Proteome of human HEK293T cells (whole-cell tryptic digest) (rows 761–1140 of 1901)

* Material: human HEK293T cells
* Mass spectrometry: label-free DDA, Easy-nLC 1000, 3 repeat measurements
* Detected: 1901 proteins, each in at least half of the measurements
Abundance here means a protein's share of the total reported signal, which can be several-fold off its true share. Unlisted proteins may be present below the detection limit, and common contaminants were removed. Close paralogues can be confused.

* CPSF6: 140 ppm
* SEC22B: 140 ppm
* SUCLG1: 130 ppm
* NANS: 130 ppm
* SPCS2: 130 ppm
* MARCKS: 130 ppm
* CIRBP: 130 ppm
* PSMA5: 130 ppm
* ZYX: 130 ppm
* SCAMP3: 130 ppm
* ISOC1: 130 ppm
* UBQLN1: 130 ppm
* PFN2: 130 ppm
* GRHPR: 130 ppm
* ALDH7A1: 130 ppm
* TIMM13: 130 ppm
* DCTN1: 130 ppm
* EIF5B: 130 ppm
* NUP205: 130 ppm
* DPYSL2: 130 ppm
* PGLS: 130 ppm
* PHF5A: 130 ppm
* PNN: 130 ppm
* ACTN1: 130 ppm
* WDR1: 130 ppm
* RTRAF: 130 ppm
* CSNK2A3/CSNK2A1: 130 ppm
* IDH2: 130 ppm
* DPYSL5: 130 ppm, found in 2 of 3
* NUDT5: 130 ppm
* CCNB1: 130 ppm
* ALDH2: 130 ppm
* CYC1: 130 ppm
* HK1: 130 ppm
* MYH14: 130 ppm
* RFC2: 130 ppm
* PRKAR2A: 130 ppm
* TRMT10C: 130 ppm
* RHOA: 130 ppm
* PDCD11: 120 ppm
* HMGB3: 120 ppm
* NAMPT: 120 ppm
* UBE2K: 120 ppm
* TRA2A: 120 ppm
* IARS2: 120 ppm
* RTN4: 120 ppm
* NAT10: 120 ppm
* PFKM: 120 ppm
* CNN3: 120 ppm
* THOP1: 120 ppm
* DDX19B/DDX19A: 120 ppm
* KTN1: 120 ppm
* CDC5L: 120 ppm
* ACIN1: 120 ppm
* TCEA1: 120 ppm
* MYDGF: 120 ppm
* RALY: 120 ppm
* PLIN3: 120 ppm
* DNAJA2: 120 ppm
* ELAC2: 120 ppm
* PFAS: 120 ppm
* UBA2: 120 ppm
* BLVRB: 120 ppm
* COX6B1: 120 ppm
* BOP1: 120 ppm
* EDF1: 120 ppm
* HCFC1: 120 ppm
* RPA2: 120 ppm
* THRAP3: 120 ppm
* HNRNPUL1: 120 ppm
* NUP98: 120 ppm
* ATP5MK: 120 ppm
* ATXN10: 120 ppm
* SEC13: 120 ppm
* SEPTIN9: 120 ppm
* NDUFS2: 120 ppm
* RPA3: 120 ppm
* GRB2: 120 ppm
* GPS1: 120 ppm
* DENR: 120 ppm
* PGAM5: 120 ppm
* PRPF6: 110 ppm
* DYNC1LI1: 110 ppm
* SEC23A: 110 ppm
* NDUFS1: 110 ppm
* SMARCC1: 110 ppm
* TAF15: 110 ppm
* SRP54: 110 ppm
* GORASP2: 110 ppm
* ADH5: 110 ppm
* VPS26A: 110 ppm
* ZNF326: 110 ppm
* YTHDF2: 110 ppm
* DNMT1: 110 ppm
* PMPCB: 110 ppm
* NMT1: 110 ppm
* DDX46: 110 ppm
* PDCD6: 110 ppm
* RAB21: 110 ppm
* MAT2B: 110 ppm
* CSNK2A2: 110 ppm
* LONP1: 110 ppm
* SAFB: 110 ppm
* GFPT1: 110 ppm
* SOD2: 110 ppm
* SUCLA2: 110 ppm
* GRPEL1: 110 ppm
* ZC3HAV1: 110 ppm
* CSNK2B: 110 ppm
* STAU1: 110 ppm
* CSTF2/CSTF2T: 100 ppm
* VPS29: 100 ppm
* ERO1A: 100 ppm
* CAPN2: 100 ppm
* PSMC3: 100 ppm
* RAD23B: 100 ppm
* PIN4: 100 ppm
* EIF4A2: 100 ppm
* UCHL5: 100 ppm
* PYCR1: 100 ppm
* NDUFS3: 100 ppm, found in 2 of 3
* TIMM44: 100 ppm
* RRM2: 100 ppm
* NAE1: 100 ppm
* PGRMC2: 100 ppm
* CTNNA1: 100 ppm
* PRPF4: 100 ppm
* GOT1: 100 ppm
* FAF2: 100 ppm
* TWF1: 100 ppm
* NEFM: 100 ppm
* DIABLO: 100 ppm
* POLR2B: 100 ppm
* USP5: 100 ppm
* ECI1: 99 ppm
* RBM8A: 99 ppm
* EXOSC2: 99 ppm, found in 2 of 3
* PPAT: 99 ppm
* PPP5C: 98 ppm
* TOMM40: 97 ppm
* CALU: 97 ppm
* SPCS3: 97 ppm
* TCERG1: 97 ppm
* ATP5ME: 97 ppm
* DAP3: 97 ppm
* NDUFB10: 95 ppm
* SDHB: 95 ppm
* SF3B6: 95 ppm
* PCNP: 95 ppm
* IRS4: 95 ppm
* PRPF3: 94 ppm
* RRS1: 94 ppm
* MSH6: 93 ppm
* SAR1A/SAR1B: 93 ppm
* JPT1: 93 ppm
* TTC4: 93 ppm
* DYNC1I2: 93 ppm
* POLDIP3: 93 ppm
* MLEC: 93 ppm
* CFL2: 93 ppm
* MCCC2: 92 ppm
* HEATR1: 92 ppm
* SNRNP40: 92 ppm
* MMGT1: 91 ppm
* PACSIN2: 91 ppm
* NNT: 91 ppm
* STK26/STK25: 91 ppm
* COPS4: 91 ppm
* TOMM70: 91 ppm
* HADH: 91 ppm
* RRP1B: 90 ppm
* STRBP: 90 ppm
* LMAN2: 90 ppm
* SORD: 90 ppm, found in 2 of 3
* AP3B1: 90 ppm
* NIFK: 89 ppm
* PDLIM1: 89 ppm
* LYAR: 89 ppm
* CNPY2: 89 ppm
* NCAPD2: 89 ppm
* SBDS: 89 ppm
* TBCB: 89 ppm
* COPS8: 89 ppm
* SUMO1: 88 ppm
* ARPC4: 88 ppm
* TXNL1: 88 ppm
* LPCAT1: 88 ppm
* RBM25: 88 ppm
* NUP153: 88 ppm
* ENAH: 88 ppm
* IPO4: 87 ppm
* CARS1: 87 ppm
* DKC1: 87 ppm
* SH3GL1/SH3GL2: 87 ppm, found in 2 of 3
* NUP50: 87 ppm
* DDX18: 87 ppm
* DAZAP1: 87 ppm
* ADAR: 86 ppm
* CSRP2: 86 ppm
* PSME1: 86 ppm
* PFKL: 86 ppm
* ACOT7: 86 ppm
* ACSL3: 86 ppm
* CRKL: 86 ppm
* EXOSC9: 86 ppm
* UNC45A: 85 ppm
* OSBP: 85 ppm
* COTL1: 85 ppm
* SRI: 85 ppm
* BTF3: 85 ppm
* CHCHD3: 85 ppm
* SMU1: 84 ppm
* SLC7A5: 84 ppm
* PLAA: 84 ppm
* U2SURP: 84 ppm
* KRR1: 83 ppm
* MTCH2: 83 ppm
* POLE3: 83 ppm
* PABPN1: 83 ppm, found in 2 of 3
* SEC31A: 82 ppm
* PITRM1: 82 ppm
* TMED10: 82 ppm
* PPP1R7: 82 ppm
* CLNS1A: 82 ppm
* GIGYF2: 81 ppm
* EXOSC10: 81 ppm
* DNM1L: 81 ppm
* RRP9: 81 ppm
* ABCF2: 81 ppm
* PFDN6: 80 ppm
* UBA3: 80 ppm
* LARP1: 80 ppm
* DAD1: 80 ppm
* TOMM22: 80 ppm
* SRPK1: 79 ppm
* ZC3H15: 79 ppm
* NAA50: 79 ppm
* G3BP2: 79 ppm
* NKRF: 79 ppm
* LAMP1: 78 ppm
* DARS2: 78 ppm
* NCAPG: 78 ppm
* HDGFL2: 78 ppm
* NDUFA9: 78 ppm
* ATP6V1B2: 77 ppm
* DBN1: 77 ppm
* PSIP1: 77 ppm
* TFAM: 77 ppm
* EFHD2: 77 ppm
* H1-0: 77 ppm
* ELOB: 76 ppm
* DLAT: 76 ppm
* GTF3C1: 76 ppm
* IGF2BP3: 75 ppm
* CHMP4B: 75 ppm
* CUL1: 75 ppm
* GLS: 75 ppm
* LSM2: 75 ppm
* PPP2R2A/PPP2R2C: 75 ppm
* CYRIB: 75 ppm
* IMPA1: 75 ppm
* GEMIN4: 74 ppm
* RDX: 74 ppm
* MTREX: 74 ppm
* RBX1: 74 ppm
* TSFM: 73 ppm
* METAP2: 73 ppm
* ME2: 73 ppm
* XRN2: 73 ppm
* ABHD10: 73 ppm
* COPS2: 73 ppm
* DNAAF5: 72 ppm
* NOMO2/NOMO1/NOMO3: 72 ppm
* DDX56: 72 ppm
* VAPA: 72 ppm
* CSTF3: 72 ppm
* AP2A2: 72 ppm
* PELP1: 71 ppm
* PAFAH1B3: 71 ppm
* TFG: 71 ppm
* CARM1: 71 ppm
* CDK2: 71 ppm
* ADK: 71 ppm
* CLIC4: 71 ppm
* GATAD2B: 70 ppm
* TOMM34: 70 ppm
* SRRT: 70 ppm
* RCN1: 70 ppm
* HMGCS1: 69 ppm
* UQCRB: 69 ppm
* PPIF: 69 ppm
* PTPN11: 69 ppm
* HTATSF1: 69 ppm
* AGK: 69 ppm
* FAM50A/FAM50B: 69 ppm
* POLR1C: 69 ppm
* SNW1: 68 ppm
* DNAJB6/DNAJB3: 68 ppm
* HLA-C/HLA-A/HLA-B: 68 ppm
* NCAPH: 68 ppm
* ATP6V1A: 68 ppm
* TNPO3: 68 ppm
* TIAL1/TIA1: 68 ppm
* UGP2: 68 ppm
* OGT: 67 ppm
* C8orf33: 67 ppm
* FDPS: 67 ppm
* DDX23: 67 ppm
* MRI1: 67 ppm
* GALK1: 67 ppm
* DHCR7: 67 ppm
* UFC1: 67 ppm
* ACADM: 67 ppm
* RO60: 67 ppm
* GEMIN5: 67 ppm
* PDAP1: 66 ppm
* FAM98B: 66 ppm
* SPART: 66 ppm
* DSP: 66 ppm
* TBL3: 66 ppm
* UBE2C: 66 ppm
* TUBB6: 66 ppm
* IMPDH1: 66 ppm
* ANXA11: 65 ppm
* GGCT: 65 ppm
* PCBD1: 65 ppm
* SPAG9: 64 ppm
* UBTF: 64 ppm
* NDUFA8: 64 ppm
* OSGEP: 64 ppm
* P4HA1: 64 ppm
* MARCKSL1: 64 ppm
* FKBP8: 64 ppm
* IRF2BP2: 64 ppm
* HK2: 64 ppm
* ZFR: 64 ppm
* GLUL: 64 ppm
* MRPS17: 63 ppm
* VAT1: 63 ppm
* CDK4: 63 ppm
* RCL1: 63 ppm
* PRRC2A: 62 ppm
* CFAP20: 62 ppm
* NAPA: 62 ppm, found in 2 of 3
* MCMBP: 62 ppm
* TPM1: 62 ppm, found in 2 of 3
* XPOT: 62 ppm
* EXOSC4: 61 ppm
* EIF2A: 61 ppm
* MOB1A/MOB1B: 61 ppm
* TOP2B: 61 ppm
* TM9SF2: 61 ppm
* WBP11: 61 ppm
* COPS6: 61 ppm
* PSMB2: 60 ppm
* PGRMC1: 60 ppm
* SCP2: 60 ppm
* WDR12: 60 ppm
* SKP1: 60 ppm
* CUL3: 60 ppm
* SNX6: 60 ppm
* XPO7: 60 ppm
* CAPNS1/CAPNS2: 60 ppm
* SRP14: 60 ppm
* DDX47: 60 ppm
* GMDS: 59 ppm
* TST: 59 ppm
* SLK: 59 ppm
* FARSA: 59 ppm
* CLPB: 59 ppm
* BZW2: 59 ppm
* PAK2/PAK3: 59 ppm
* PRPF38A: 58 ppm
* PTPN1: 58 ppm
* SACM1L: 58 ppm
* TMEM109: 58 ppm
* DHX36: 58 ppm
* TOR1AIP1/TOR1AIP2: 58 ppm
* EML4: 58 ppm
* ACBD3: 58 ppm